## CTSC – Dipeptidyl peptidase 1, Homo sapiens (entries 1 to 292 of 1168)

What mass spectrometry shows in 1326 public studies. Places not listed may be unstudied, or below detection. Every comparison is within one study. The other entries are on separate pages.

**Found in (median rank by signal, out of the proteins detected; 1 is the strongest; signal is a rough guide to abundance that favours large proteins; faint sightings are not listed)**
induced hepatocytes	rank 14 of 5900 (1 study)
circulating osteoprogenitor cells	rank 26 of 2900 (1 study)
hESC-derived organoids	rank 53 of 7200 (1 study)
iPSC-derived microglia	rank 76 of 4800 (4 studies, 6 to 450)
microglia	rank 97 of 7200 (1 study)
CD8+ T cell clones	rank 80 of 2800 (1 study)
iPSC-derived macrophages	rank 120 of 4500 (4 studies, 20 to 680)
vertebra bone marrow	rank 160 of 5400 (1 study)
cardiac endothelial cells	rank 230 of 8400 (1 study)
blood outgrowth endothelial cells	rank 230 of 8300 (1 study)
kidney endothelial cells	rank 240 of 8500 (1 study)
pelvis bone marrow	rank 200 of 5500 (1 study)
tumor-associated macrophages	rank 190 of 4700 (2 studies, 68 to 310)
aortic endothelial cells	rank 260 of 8600 (1 study)
endothelial colony forming cells	rank 260 of 8300 (1 study)
lung endothelial cells	rank 270 of 8500 (1 study)
stem cell-derived islets	rank 200 of 4700 (1 study)
SD-1 cells	rank 230 of 5700 (1 study)
brain endothelial cells	rank 290 of 8500 (1 study)
MUTZ-3 cells	rank 200 of 4200 (1 study)
liver endothelial cells	rank 310 of 8400 (1 study)
pancreatic cancer cells	rank 270 of 6300 (3 studies, 120 to 1700)
pancreatic cancer cell lines	rank 210 of 3500 (1 study)
hepatic progenitor cells	rank 210 of 3400 (1 study)
monocyte-derived dendritic cells	rank 170 of 2100 (1 study)
hepatocyte-like cells	rank 220 of 3300 (1 study)
skin organoid epidermis	rank 320 of 7100 (1 study)
choroid plexus organoids	rank 310 of 6300 (1 study)
EBC-1 cells	rank 280 of 5000 (2 studies, 160 to 390)
acute myeloid leukemia cells	rank 260 of 4300 (1 study)
skull bone marrow	rank 280 of 4300 (1 study)
pelvis	rank 310 of 5400 (1 study)
limbal epithelial stem cells	rank 280 of 4100 (1 study)
sputum	rank 160 of 1400 (4 studies, 87 to 460)
ACH-3P cells	rank 220 of 2600 (1 study)
cancer-associated fibroblasts	rank 360 of 6700 (2 studies, 200 to 540)
CuFi-5 cells	rank 280 of 3700 (1 study)
bronchial epithelial cells (Homo sapiens with Severe acute respiratory syndrome-related coronavirus)	rank 350 of 5400 (1 study)
monocyte-derived macrophages	rank 310 of 4300 (9 studies, middle half 210 to 670)
H9 embryonic stem cells	rank 320 of 4600 (1 study)
peripheral blood AML blasts	rank 360 of 5500 (1 study)
iPSC-derived midbrain progenitor cells	rank 390 of 6700 (1 study)
lung adenocarcinoma cells	rank 370 of 5600 (3 studies, 370 to 470)
naive pluripotent stem cells	rank 330 of 4300 (1 study)
OSU-CLL cells	rank 160 of 840 (1 study)
H460 cells	rank 370 of 4800 (2 studies, 340 to 400)
Calu-3 cells	rank 470 of 7400 (2 studies, 380 to 560)
KG-1a cells	rank 420 of 6000 (1 study)
bronchial epithelial cells (Homo sapiens with Severe acute respiratory syndrome coronavirus 2)	rank 400 of 5400 (1 study)
induced pluripotent stem cells	rank 460 of 7000 (20 studies, middle half 290 to 620)
H441 cells	rank 480 of 7600 (3 studies, 370 to 500)
brainstem organoids	rank 310 of 3000 (1 study)
iPS cells	rank 330 of 3400 (5 studies, 280 to 1600)
N/TERT keratinocytes	rank 390 of 4700 (1 study)
Mono-Mac-6 cells	rank 440 of 6000 (1 study)
urine	rank 170 of 810 (12 studies, middle half 150 to 230)
blood neutrophils	rank 360 of 3800 (9 studies, middle half 350 to 400)
NB4 cells	rank 420 of 4900 (2 studies, 390 to 440)
peripheral blood leukemia cells	rank 450 of 5600 (3 studies, 340 to 520)
MM6 cells	rank 470 of 5900 (1 study)
AML blasts	rank 470 of 5800 (2 studies, 370 to 570)
AML cells	rank 480 of 6000 (3 studies, 240 to 700)
white blood cells	rank 290 of 2100 (2 studies, 170 to 400)
OE33 cells	rank 430 of 4600 (2 studies, 280 to 570)
NT2-D1 cells	rank 440 of 4800 (1 study)
Calu-3 cells (Homo sapiens with Severe acute respiratory syndrome coronavirus 2)	rank 560 of 7400 (4 studies, 280 to 1700)
skin mast cells	rank 350 of 2900 (1 study)
embryonic stem cells	rank 560 of 7100 (6 studies, 130 to 2200)
hTERT RPE-1 cells	rank 560 of 7100 (3 studies, 560 to 1100)
N/TERT-1 keratinocytes	rank 560 of 6900 (1 study)
lymphoma cell lines	rank 650 of 9100 (1 study)
KBM-7 cells	rank 590 of 7500 (1 study)
SW620 cells	rank 560 of 6500 (5 studies, 510 to 920)
iPSC-derived retinal pigment epithelium	rank 600 of 7600 (1 study)
BPH1 cells	rank 280 of 1600 (1 study)
vertebra	rank 540 of 5700 (1 study)
iPSC-derived cardiac cells	rank 590 of 6800 (1 study)
pancreatic ductal adenocarcinoma xenograft (Homo sapiens with Mus musculus)	rank 380 of 2800 (1 study)
iPSC-derived podocytes	rank 420 of 3400 (1 study)
Hep3B2.1-7 cells	rank 590 of 6600 (1 study)
cultured adipocytes	rank 560 of 6000 (1 study)
bone marrow	rank 460 of 3800 (2 studies, 280 to 630)
SW1710 cells	rank 380 of 2500 (1 study)
sweat	rank 230 of 920 (2 studies, 220 to 230)
feces	rank 190 of 610 (1 study)
head and neck squamous cell carcinoma tumor	rank 740 of 9200 (1 study)
nasal secretions	rank 290 of 1400 (1 study)
EOL-1 cells	rank 590 of 5900 (1 study)
peripheral blood leukocytes	rank 500 of 4100 (1 study)
LOUCY cells	rank 480 of 3600 (1 study)
ARPE-19 cells	rank 650 of 6600 (2 studies, 400 to 890)
skin epidermis	rank 120 of 240 (1 study)
VL-17A cells	rank 630 of 6100 (1 study)
tear fluid	rank 420 of 2700 (6 studies, 330 to 690)
air-liquid interface bronchial epithelial cultures (Homo sapiens with Rhinovirus C)	rank 350 of 1900 (1 study)
colon mucosa	rank 490 of 3700 (4 studies, 410 to 760)
nasal epithelium ALI culture	rank 530 of 4300 (1 study)
CHP-212 cells	rank 360 of 1900 (1 study)
glioblastoma primary cells	rank 460 of 3200 (1 study)
melanoma	rank 700 of 7300 (3 studies, 260 to 3400)
BT40 cells	rank 560 of 4600 (1 study)
nasal epithelium ALI culture (Homo sapiens with Severe acute respiratory syndrome coronavirus 2)	rank 540 of 4300 (1 study)
iPSC-derived endothelial cells	rank 680 of 6700 (1 study)
jejunum	rank 110 of 160 (1 study)
bone marrow leukemic blasts	rank 390 of 2200 (1 study)
cardiac microtissue	rank 480 of 3300 (1 study)
KG-1 cells	rank 650 of 6000 (1 study)
NP/inner annulus fibrosus	rank 270 of 990 (1 study)
EA.hy926 cells	rank 760 of 7900 (2 studies, 710 to 800)
HMy2.C1R cells	rank 750 of 7700 (1 study)
retinal pigment epithelium	rank 720 of 7100 (1 study)
kidney organoids	rank 530 of 3800 (2 studies, 410 to 650)
iPSC-derived myoblasts	rank 650 of 5700 (1 study)
PLB-985 cells	rank 660 of 5900 (1 study)
stratum corneum	rank 520 of 3500 (1 study)
umbilical cord blood	rank 420 of 2200 (1 study)
bronchoalveolar lavage fluid	rank 390 of 1900 (4 studies, 54 to 610)
patient-derived glioblastoma cells	rank 570 of 4100 (1 study)
macrophages	rank 540 of 3600 (2 studies, 230 to 850)
MOLT-16 cells	rank 520 of 3400 (1 study)
NUGC-4 cells	rank 440 of 2300 (1 study)
MEG-01 cells	rank 770 of 7300 (2 studies, 700 to 850)
SKM-1 cells	rank 710 of 6000 (1 study)
ALL-SIL cells	rank 530 of 3300 (1 study)
coronary artery endothelial cells	rank 570 of 3900 (4 studies, 320 to 1300)
ChiPS4 cells	rank 570 of 3900 (1 study)
THP-1 macrophages	rank 640 of 4800 (8 studies, middle half 490 to 1300)
adipose tissue mast cells	rank 500 of 3000 (1 study)
endometrial stromal cells	rank 330 of 1300 (1 study)
OCI-AML5 cells	rank 720 of 5900 (1 study)
SU.86.86 cells	rank 830 of 7900 (1 study)
bronchial epithelial cells	rank 640 of 4600 (2 studies, 360 to 910)
OCI-AML2 cells	rank 690 of 5200 (2 studies, 580 to 790)
pancreatic duct-like organoids	rank 680 of 5200 (2 studies, 310 to 1100)
pancreatic tumor	rank 680 of 5100 (4 studies, 610 to 1100)
iPSC-derived neurons	rank 780 of 6800 (6 studies, 410 to 3300)
cardiac fibroblasts	rank 550 of 3200 (2 studies, 490 to 600)
Huh7 cells (Homo sapiens with Dengue virus)	rank 410 of 1800 (1 study)
aortic smooth muscle cells	rank 700 of 5300 (1 study)
menstrual blood-derived mesenchymal stem cells	rank 350 of 1300 (1 study)
cytotrophoblast progenitor cells	rank 530 of 2900 (1 study)
placenta barrier model	rank 830 of 7000 (1 study)
kidney cortex	rank 680 of 4600 (2 studies, 600 to 750)
intracellular in epithelial cells (Pseudomonas aeruginosa with Homo sapiens)	rank 650 of 4200 (1 study)
lentoid bodies	rank 940 of 8700 (1 study)
PL-21 cells	rank 770 of 5700 (1 study)
OCI-AML3 cells	rank 670 of 4300 (3 studies, 660 to 770)
low-density neutrophils	rank 580 of 3200 (1 study)
SeAx cells	rank 600 of 3500 (1 study)
leukemic stem/progenitor cells	rank 910 of 7800 (1 study)
skeletal muscle myotubes	rank 600 of 3400 (2 studies, 580 to 620)
LUHMES cells	rank 710 of 4700 (2 studies, 400 to 1000)
PEER cells	rank 600 of 3400 (1 study)
internal thoracic artery endothelial cells	rank 580 of 3000 (1 study)
BJ-5ta cells	rank 840 of 6400 (1 study)
metastatic pancreatic ductal adenocarcinoma tumor	rank 880 of 7000 (1 study)
H1792 cells	rank 570 of 2900 (1 study)
SW1990 cells	rank 880 of 7000 (1 study)
neutrophils	rank 570 of 2900 (5 studies, 350 to 1600)
ocular surface	rank 420 of 1600 (1 study)
OPM-2 cells	rank 960 of 8100 (1 study)
kidney tubulointerstitium	rank 880 of 6800 (1 study)
OVCAR-3 cells	rank 990 of 8700 (2 studies, 400 to 1600)
DKFZ-BT66 cells	rank 810 of 5700 (1 study)
skin-derived mast cells	rank 680 of 4100 (1 study)
ML-2 cells	rank 830 of 5800 (1 study)
enteroids	rank 860 of 6300 (1 study)
HBEC3-KT cells	rank 740 of 4600 (1 study)
ovarian tumor	rank 940 of 7300 (3 studies, 380 to 1900)
LP-1 cells	rank 980 of 8100 (1 study)
MOLM-13 cells	rank 760 of 4800 (4 studies, 530 to 1100)
U937 cells	rank 800 of 5400 (6 studies, 490 to 1400)
BxPC-3 cells	rank 640 of 3400 (2 studies, 630 to 640)
keratinocytes	rank 700 of 4100 (6 studies, 310 to 2000)
kidney	rank 600 of 3000 (9 studies, middle half 270 to 860)
QH cells	rank 660 of 3500 (1 study)
saliva (microbial community with Homo sapiens)	rank 370 of 1100 (1 study)
Capan-2 cells	rank 550 of 2400 (3 studies, 420 to 1100)
NCI-H292 cells	rank 500 of 2000 (1 study)
RH36 cells	rank 730 of 4300 (1 study)
OV81.2 cells	rank 960 of 7200 (1 study)
saliva	rank 320 of 780 (10 studies, middle half 250 to 380)
myospheres	rank 560 of 2500 (1 study)
JeKo-1 cells	rank 840 of 5500 (1 study)
epidermal keratinocytes	rank 620 of 2900 (3 studies, 51 to 2000)
ME-1 cells	rank 870 of 5800 (1 study)
NUGC cells	rank 540 of 2200 (1 study)
thymus	rank 640 of 3100 (1 study)
Huh7 cells (Homo sapiens with Poliovirus)	rank 480 of 1800 (1 study)
pluripotent stem cells	rank 870 of 5600 (1 study)
SK-MEL-28 cells	rank 970 of 7000 (2 studies, 950 to 1000)
epidermis	rank 500 of 1900 (3 studies, 130 to 1200)
LS180 cells	rank 1200 of 11000 (1 study)
cerebral organoids	rank 860 of 5400 (9 studies, middle half 730 to 1100)
upper respiratory tract swabs (Homo sapiens with Severe acute respiratory syndrome coronavirus 2)	rank 410 of 1200 (1 study)
CD34+ bone marrow cells	rank 760 of 4100 (1 study)
HL-60 cells	rank 800 of 4600 (6 studies, 420 to 1700)
stem cell-derived cerebral organoids	rank 890 of 5600 (1 study)
tear fluid and conjunctival cells	rank 390 of 1100 (1 study)
prostate cancer cells	rank 1100 of 8400 (2 studies, 980 to 1200)
MelJuSo cells	rank 860 of 5000 (2 studies, 600 to 1100)
thyroid gland	rank 790 of 4100 (2 studies, 700 to 870)
HBLAK cells	rank 600 of 2400 (1 study)
dermal interstitial fluid	rank 440 of 1300 (1 study)
glomeruli	rank 710 of 3300 (2 studies, 200 to 1200)
dental pulp stem cells	rank 820 of 4400 (1 study)
iPSC-derived cardiomyocytes	rank 970 of 6000 (7 studies, 160 to 1400)
SIG-M5 cells	rank 960 of 5800 (1 study)
bile duct	rank 850 of 4600 (1 study)
A375 cells	rank 950 of 5600 (16 studies, middle half 720 to 1300)
Kasumi-1 cells	rank 850 of 4500 (3 studies, 850 to 1800)
Huh7 cells (Homo sapiens with Zika virus)	rank 540 of 1800 (1 study)
ReN-derived astrocytes	rank 610 of 2300 (1 study)
leukocytes	rank 380 of 880 (1 study)
SET-2 cells	rank 990 of 5900 (1 study)
KM12C cells	rank 1100 of 6800 (1 study)
BJ fibroblasts	rank 650 of 2500 (1 study)
OKF6/TERT1 cells	rank 840 of 4100 (1 study)
RPE1 cells	rank 720 of 3000 (5 studies, 620 to 1000)
olfactory mucosa	rank 760 of 3300 (1 study)
chorionic villi	rank 510 of 1500 (1 study)
OCI cells	rank 700 of 2900 (1 study)
MV4-11 cells	rank 1000 of 6300 (6 studies, 600 to 1200)
rectal cancer	rank 830 of 4000 (1 study)
KM12SM cells	rank 1100 of 6700 (1 study)
midbrain organoids	rank 1000 of 6300 (1 study)
pancreatic β-like cell spheroids	rank 640 of 2400 (1 study)
drain fluid	rank 510 of 1500 (1 study)
tumor interstitial fluid	rank 640 of 2200 (1 study)
placenta	rank 540 of 1600 (3 studies, 220 to 730)
liver sinusoidal endothelial cells	rank 1100 of 6800 (1 study)
colorectal cancer organoids	rank 920 of 4600 (4 studies, 370 to 2500)
THP-1 cells	rank 900 of 4400 (18 studies, middle half 720 to 1200)
mammary epithelial and breast cancer cell lines	rank 880 of 4300 (1 study)
T cells	rank 800 of 3500 (6 studies, 120 to 2400)
urinary bladder	rank 920 of 4600 (1 study)
gastric cancer cell lines	rank 1200 of 7500 (1 study)
HEL92.1.7 cells	rank 1000 of 5800 (1 study)
iPSC-derived astrocytes	rank 1100 of 6900 (3 studies, 430 to 2000)
3D intestinal model	rank 450 of 1100 (1 study)
BeWo b30 cells	rank 880 of 4000 (1 study)
CD4+CCR6+ T cells	rank 980 of 5000 (1 study)
HEL cells	rank 1000 of 5500 (1 study)
VM-Cub-1 cells	rank 680 of 2400 (1 study)
2102Ep cells	rank 790 of 3200 (1 study)
MKN45 cells	rank 690 of 2400 (1 study)
placental villi	rank 800 of 3200 (1 study)
skull	rank 910 of 4200 (2 studies, 750 to 1100)
CCRF-CEM cells	rank 850 of 3600 (1 study)
lung tumor	rank 970 of 4700 (5 studies, 460 to 1500)
WM239A cells	rank 1200 of 7200 (1 study)
lymph node	rank 630 of 2000 (1 study)
CD3+ T cells	rank 790 of 3100 (1 study)
fibroblasts (Homo sapiens with Human betaherpesvirus 5)	rank 1200 of 6900 (1 study)
placental villi (Homo sapiens with Zika virus)	rank 810 of 3200 (1 study)
ileum	rank 850 of 3500 (1 study)
iPSC-derived midbrain dopaminergic neurons	rank 1200 of 6800 (2 studies, 640 to 1700)
lung alveoli	rank 590 of 1700 (1 study)
uterine fluid	rank 710 of 2400 (1 study)
MM.1S cells	rank 1100 of 5600 (8 studies, middle half 710 to 1300)
U1 cells (Homo sapiens with Human immunodeficiency virus 1)	rank 1200 of 6400 (1 study)
granulosa cells	rank 920 of 4000 (4 studies, 840 to 980)
hTERT-BJ-5ta fibroblasts	rank 700 of 2300 (1 study)
MCF10A cells	rank 980 of 4500 (10 studies, middle half 670 to 1500)
gingival crevicular fluid	rank 430 of 880 (1 study)
chorionic villus	rank 380 of 680 (1 study)
intestinal epithelial cell monolayers	rank 1100 of 5500 (1 study)
WM-266-4 cells	rank 730 of 2500 (1 study)
MRC-5 cells	rank 880 of 3500 (3 studies, 240 to 1400)
HSB-2 cells	rank 850 of 3300 (1 study)
UMRC-2 cells	rank 730 of 2400 (1 study)
breast tumor	rank 810 of 2900 (3 studies, 330 to 3800)
UT-7 cells	rank 1100 of 5900 (1 study)
HUVEC	rank 1200 of 6300 (6 studies, 260 to 2200)
patient-derived tumoroids	rank 1200 of 6600 (1 study)
K562 cells	rank 1200 of 5900 (22 studies, middle half 850 to 1800)
cardiac organoids	rank 1100 of 5200 (2 studies, 580 to 1600)
SW1463 cells	rank 1400 of 8600 (1 study)
ascending colon	rank 720 of 2300 (1 study)
THP-1 cells (Homo sapiens with Semliki Forest virus)	rank 1100 of 4900 (1 study)
SNU-423 cells	rank 1200 of 6600 (1 study)
CD8+ CAR-T cells	rank 1200 of 6400 (1 study)
colon	rank 1000 of 4300 (8 studies, middle half 710 to 1300)
lymph node perfusate	rank 600 of 1500 (1 study)
MIA PaCa-2 cells	rank 1100 of 5200 (10 studies, middle half 880 to 1800)
epidermis of skin equivalent	rank 940 of 3700 (1 study)
iPSC-derived astrocytes (Homo sapiens with JC polyomavirus)	rank 1400 of 7600 (1 study)
outer annulus fibrosus	rank 610 of 1500 (1 study)
Jurkat cells	rank 1200 of 5900 (18 studies, middle half 900 to 1900)
HepG2 cells	rank 1200 of 5800 (21 studies, middle half 860 to 1400)
Huh1 cells	rank 1200 of 5900 (2 studies, 1100 to 1300)
MRC-5 cells (Homo sapiens with Simian adenovirus Y25 with Severe acute respiratory syndrome coronavirus 2)	rank 1200 of 5900 (1 study)